White adipose tissue lipids in Fads2 knockout versus wild-type male C57BL/6J mice (positive-mode LC-MS)

Fads2 encodes delta-6 desaturase, which starts the conversion of linoleic acid (18:2 n-6) into dihomo-gamma-linolenic acid (20:3), arachidonic acid (20:4) and adrenic acid (22:4). White adipose tissue from young adult knockout and wild-type male mice was profiled by reversed-phase LC-MS/MS in positive ion mode. This mode captures triacylglycerols together with choline and ethanolamine phospholipids.

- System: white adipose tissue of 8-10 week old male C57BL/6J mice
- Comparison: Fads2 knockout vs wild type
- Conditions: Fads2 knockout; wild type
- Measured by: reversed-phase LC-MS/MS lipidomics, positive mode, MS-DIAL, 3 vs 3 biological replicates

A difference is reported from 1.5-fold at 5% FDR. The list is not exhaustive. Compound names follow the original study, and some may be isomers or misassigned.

Of 421 compounds compared, none was higher and 11 lower in “Fads2 knockout” than in “wild type”.

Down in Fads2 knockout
PC 18:0_20:3: 9.6×; PC 18:0_20:4: 6.3×; LPC 20:4: 5.6×; PC 16:0_20:4: 5×; LPC 20:3: 4.9×; PE P-18:0/20:4: 4.4×; PE P-16:0/22:4: 4.1×; PE 36:4: 3.4×; PS 38:4: 3.4×; PE 38:4: 3.3×; PE P-16:0/20:4: 3.1×.

Every species lower in the knockout carries, or by its sum composition probably carries, a 20:3, 20:4 or 22:4 chain of the kind made downstream of delta-6 desaturation. These species fall in PC, LPC, PS, diacyl PE and plasmalogen PE. Triacylglycerols, which make up most of the stored fat, are not among the species that passed the test, though smaller shifts in them cannot be ruled out.